== COQ5 2-methoxy-6-polyprenyl-1,4-benzoquinol methylase, mitochondrial in Saccharomyces cerevisiae ==

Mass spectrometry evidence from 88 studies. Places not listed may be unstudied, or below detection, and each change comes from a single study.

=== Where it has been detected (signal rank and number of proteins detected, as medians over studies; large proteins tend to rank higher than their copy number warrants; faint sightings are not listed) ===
- colonies  rank 880 of 2500 (1 study)
- cultured cells  rank 1000 of 3200 (72 studies, middle half 800 to 1400)
- meiotic cells  rank 1300 of 2600 (1 study)

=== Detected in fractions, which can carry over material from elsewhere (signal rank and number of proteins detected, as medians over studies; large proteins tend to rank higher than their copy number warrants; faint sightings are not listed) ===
- cultured cells, mitochondria  rank 340 of 2600 (7 studies, 100 to 780)
- cultured cells, vacuoles  rank 430 of 2000 (2 studies, 350 to 510)
- cultured cells, 1,000 g pellet  rank 610 of 3900 (1 study)
- cultured cells, 3,000 g pellet  rank 640 of 3900 (1 study)

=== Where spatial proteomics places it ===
- mitochondrion  yeast cells

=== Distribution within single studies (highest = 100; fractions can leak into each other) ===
- fractions of cultured cells: 3,000 g pellet 100, 1,000 g pellet 94, 6,000 g pellet 34

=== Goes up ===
- wild-type Saccharomyces cerevisiae cells grown in SCD medium; rpn4 deletion vs wild type, both untreated: 1.5-fold (n=4)
- Saccharomyces cerevisiae chemostat cultures at dilution rate 0.2 per hour; nitrogen limitation (C/N 30) vs carbon limitation: 1.9-fold (n=2)
- Saccharomyces cerevisiae chemostat cultures at dilution rate 0.2 per hour; nitrogen limitation (C/N 50) vs carbon limitation: 2.1-fold (n=2)
- Saccharomyces cerevisiae chemostat cultures at dilution rate 0.2 per hour; nitrogen limitation (C/N 115) vs carbon limitation: 2.1-fold (n=2)
- chromatin fraction of alpha-factor G1-arrested Saccharomyces cerevisiae cells; Zeocin vs untreated, in wild-type cells: 1.3-fold (n=3)
- Saccharomyces cerevisiae cells; 37 °C for 60 min vs 25 °C, Hsf1-depleted Msn2/4-deleted cells: 2-fold (n=3)
- Saccharomyces cerevisiae cells; ethanol vs glucose as carbon source, wild type: 1.7-fold (n=4)
- baker's yeast cells; FAS2 promoter and 5' UTR swap vs wild type: 2.8-fold (n=4)

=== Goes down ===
- Saccharomyces cerevisiae cells grown in synthetic complete glucose medium; ups1Δ vs wild type: 3.1-fold (n=4)
- haploid Saccharomyces cerevisiae cells grown in SCD medium; prior heat shock vs no heat shock, 1 h glucose starvation: 1.9-fold (n=4)
- mitochondria isolated from Saccharomyces cerevisiae YPH499 cells; 37 °C vs 23 °C in wild type: 1.9-fold (n=4)

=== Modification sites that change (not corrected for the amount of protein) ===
- S37 phosphorylation (P49017): Saccharomyces cerevisiae wild-type cells grown in synthetic dextrose complete medium; nitrogen starvation vs exponential growth, wild type: 12-fold lower (n=6)